Title: Whole-cell proteome of human Flp-In 293 cells carrying an uninduced TurboID-eGFP construct (1 to 402 of 7653)

Flp-In 293 cells are HEK293-derived cells with a single genomic landing site, used here to integrate a doxycycline-inducible TurboID-eGFP fusion. TurboID is an engineered biotin ligase that tags nearby proteins for proximity labelling. These cells were not given doxycycline, so the whole-cell extract shows the cells' baseline proteome before the construct is expressed.

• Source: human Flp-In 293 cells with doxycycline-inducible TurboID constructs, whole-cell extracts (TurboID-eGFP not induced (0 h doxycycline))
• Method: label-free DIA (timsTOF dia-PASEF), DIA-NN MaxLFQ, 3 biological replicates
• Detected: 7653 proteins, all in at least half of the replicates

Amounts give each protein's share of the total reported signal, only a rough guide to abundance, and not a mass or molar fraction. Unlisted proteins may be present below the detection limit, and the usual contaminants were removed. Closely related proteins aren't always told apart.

Symbol	Abundance (%)
ENO1	0.6
CKB	0.59
PPIA	0.58
GAPDH	0.56
TUBB	0.55
EEF2	0.53
PRDX1	0.48
RAN	0.46
PFN1	0.46
LDHB	0.44
H2BC15	0.44
HNRNPA2B1	0.42
NPM1	0.42
HSPA8	0.38
LDHA	0.37
GPI	0.37
PKM	0.37
HNRNPK	0.35
MIF	0.35
RPLP1	0.34
PGAM1	0.34
VIM	0.33
RPS16	0.33
YWHAE	0.33
HSP90AB1	0.33
RPS3	0.32
RPLP2	0.32
PTMA	0.31
HSP90AA1	0.31
NME2	0.3
HNRNPU	0.3
TXN	0.29
RPL23A	0.28
HNRNPC	0.27
TUBA4A	0.27
ALDOA	0.27
RPS19	0.26
EEF1G	0.26
CFL1	0.26
NCL	0.26
HNRNPM	0.25
RPS8	0.25
RPL11	0.25
RPL27A	0.25
EEF1B2	0.24
RPS25	0.23
EEF1A1	0.23
RPL13	0.22
CCT8	0.22
RPL31	0.21
HSPE1	0.21
RPS18	0.21
RPS10	0.2
KPNB1	0.2
UCHL1	0.2
PARP1	0.2
RPL7	0.2
CLTC	0.19
SFPQ	0.19
ZC3H11A	0.19
HNRNPDL	0.19
SOD1	0.19
RPL12	0.19
AHCY	0.19
SNRPE	0.19
RPL6	0.19
RPL4	0.19
RPL27	0.18
HSP90B1	0.18
RPS4X	0.18
RPS3A	0.18
GDI2	0.18
PRDX3	0.18
NONO	0.18
RPS9	0.18
PGK1	0.18
H4C1	0.17
CCT6A	0.17
PCNA	0.17
RPL19	0.17
RPL3	0.17
YWHAZ	0.17
RPS7	0.17
RACK1	0.17
RPL9	0.17
TRAP1	0.17
CCT3	0.16
PRMT1	0.16
PDIA3	0.16
PA2G4	0.16
EIF4A1	0.16
HSPD1	0.16
CALR	0.16
NAP1L1	0.16
YWHAB	0.16
PCBP2	0.16
RPL35	0.16
XRCC6	0.16
PRDX2	0.16
RPS15	0.15
RPL30	0.15
NME1	0.15
GLO1	0.15
SUB1	0.15
DDX3X	0.15
MATR3	0.15
RPS6	0.15
RPS2	0.15
TRIM28	0.15
RANBP1	0.15
P4HB	0.15
DHX9	0.15
RPL23	0.15
ILF3	0.15
MDH2	0.15
PRDX6	0.15
RPL15	0.14
SYNCRIP	0.14
PHB2	0.14
RPL7A	0.14
CCT4	0.14
XRCC5	0.14
RPS20	0.14
HNRNPA1	0.14
SRSF3	0.14
RPL22	0.14
HNRNPL	0.14
STIP1	0.14
RPL18	0.13
MCM2	0.13
HSPA5	0.13
CCT2	0.13
KHSRP	0.13
RPS15A	0.13
SNRPD3	0.13
ERH	0.13
DDX5	0.13
TCP1	0.13
PDCD5	0.13
RPL24	0.13
RPL28	0.13
ATP5F1B	0.13
PTBP1	0.13
RPS21	0.12
UBA1	0.12
ATP5F1A	0.12
RPL14	0.12
FASN	0.12
RPS13	0.12
RPLP0	0.12
HPRT1	0.12
HNRNPR	0.12
CCT5	0.12
HNRNPAB	0.12
C1QBP	0.12
HSPA9	0.12
RPL38	0.12
CAP1	0.12
HNRNPD	0.12
PTGES3	0.12
PHB1	0.11
KHDRBS1	0.11
TPI1	0.11
ANP32B	0.11
RPS12	0.11
RPL29	0.11
KPNA2	0.11
HNRNPH1	0.11
CLIC1	0.11
STMN1	0.11
CCT7	0.11
RPS24	0.11
RBM15	0.11
HNRNPF	0.11
LMNB1	0.1
RPS11	0.1
RBM3	0.1
PCBP1	0.1
RPS28	0.1
PPA1	0.1
NACA	0.1
DHX37	0.1
PHGDH	0.1
PPP2R1A	0.1
SSB	0.1
DDT	0.1
TKT	0.1
RUVBL1	0.1
RPL34	0.1
FKBP4	0.1
U2AF2	0.099
PEBP1	0.099
RANGAP1	0.099
YBX1	0.098
DDX21	0.098
HNRNPA0	0.098
PPIB	0.098
ACLY	0.098
SRM	0.098
TBCA	0.098
TUBB4A	0.097
YWHAQ	0.096
RPL5	0.096
RPL10A	0.096
ANXA5	0.095
RPL17	0.094
RPS14	0.093
PAICS	0.093
DDX42	0.093
PARK7	0.092
FAU	0.092
RPL21	0.092
ATIC	0.092
MYL6	0.092
PRKCSH	0.091
RPL13A	0.091
APRT	0.09
EIF4A3	0.09
ELAVL1	0.09
DDX17	0.089
BTF3	0.089
RPL10	0.089
EEF1D	0.088
RPA3	0.087
VCP	0.087
RPL8	0.086
ACTN4	0.086
RAB33B	0.086
ST13	0.086
NUDC	0.085
ARHGDIA	0.085
SNRPD2	0.085
SRP14	0.085
SRSF9	0.085
PGD	0.085
CS	0.085
ALDH18A1	0.084
PDIA6	0.083
UBXN1	0.083
GART	0.083
G3BP1	0.083
SRSF1	0.082
HSPA4	0.082
TUFM	0.081
UBE2M	0.08
CUTA	0.08
U2AF1	0.079
IGF2BP1	0.079
SERBP1	0.079
PRDX4	0.078
ANP32A	0.078
RPS5	0.077
ALYREF	0.077
SRSF2	0.077
EIF4G1	0.076
EIF3I	0.076
HNRNPA3	0.075
IPO5	0.075
TARDBP	0.074
CSE1L	0.074
LSM5	0.074
CTNNA1	0.074
PSME3	0.074
RPL35A	0.073
NOLC1	0.073
PSMA7	0.072
VDAC1	0.072
MTHFD1	0.072
FUS	0.072
CSTB	0.072
EIF3A	0.071
PSAP	0.071
BUB3	0.071
RUVBL2	0.07
RBBP4	0.07
GSTO1	0.07
PABPC1	0.07
BOLA2	0.07
ATP6V0A1	0.07
PSMA4	0.069
RBM8A	0.069
CDC37	0.069
HINT1	0.069
RPS27	0.068
MYH9	0.068
TARS1	0.068
RABIF	0.067
TPT1	0.067
EIF3F	0.067
CAND1	0.067
DDX6	0.066
ILF2	0.066
FLNA	0.066
MDH1	0.066
COPS3	0.066
EWSR1	0.065
CAPRIN1	0.065
DARS1	0.065
PSMB1	0.065
COX6B1	0.065
MTHFD1L	0.064
TAGLN2	0.064
PRPF4	0.064
PFDN5	0.064
SRP9	0.063
PDIA4	0.063
EIF6	0.063
GNS	0.063
EEF1E1	0.062
RPL36	0.062
DDX39B	0.062
RNPS1	0.062
FKBP1A	0.062
RBMX	0.061
PRKDC	0.061
PRPF19	0.061
POLR1C	0.061
PSMD11	0.061
IMPDH2	0.061
PSMC5	0.061
ZFR	0.061
YWHAG	0.061
RPL32	0.06
CENPE	0.06
PCMT1	0.06
EIF3B	0.06
RPL18A	0.059
SNU13	0.059
EIF4H	0.058
MACROH2A1	0.058
SND1	0.058
MARCKSL1	0.058
TXNDC12	0.058
HSPH1	0.058
HNRNPH3	0.057
ETFA	0.057
PABPC4	0.057
MCM7	0.057
NSUN2	0.057
OAT	0.057
FBL	0.056
MYBBP1A	0.056
UBAP2L	0.056
EZR	0.056
EFTUD2	0.056
RPS29	0.056
TALDO1	0.056
RSL1D1	0.055
SRSF7	0.055
NASP	0.055
VDAC2	0.055
CAPZA1	0.055
UBA2	0.054
CDK1	0.054
DEK	0.054
SARNP	0.054
RCC1	0.054
ESD	0.054
PPP1CC	0.053
ETF1	0.053
GANAB	0.053
SDE2	0.053
PSMA5	0.053
PSMA6	0.053
STRAP	0.053
SF3B1	0.053
PSMB6	0.053
TPM1	0.052
ACOT7	0.052
AK2	0.052
EIF2S1	0.052
ALDOC	0.052
COPZ1	0.052
RPA1	0.052
PFKP	0.052
PFDN2	0.051
ANXA6	0.051
MCM5	0.051
EIF3E	0.051
MTPN	0.051
ASNS	0.051
MARCKS	0.051
SF3A3	0.051
GLOD4	0.051
SNRNP200	0.05
SNRPC	0.05
PLS3	0.05
RPSA	0.05
ERP29	0.05
ANP32E	0.05
PSMC2	0.049
SF3B3	0.049
PLD3	0.049
MAP4	0.049
SHMT2	0.049
RCC2	0.049
DLD	0.049
CAPZB	0.049
PNP	0.049
SF1	0.049
PSMC4	0.048
CDKN2A	0.048

The most abundant proteins are glycolytic enzymes (ENO1, GAPDH, LDHA, PKM), cytoskeletal proteins, chaperones, translation factors and ribosomal proteins, as expected for a cultured cell lysate. Brain-type creatine kinase (CKB) ranks near the top, in line with the neuronal-like character often noted in HEK293-derived cells.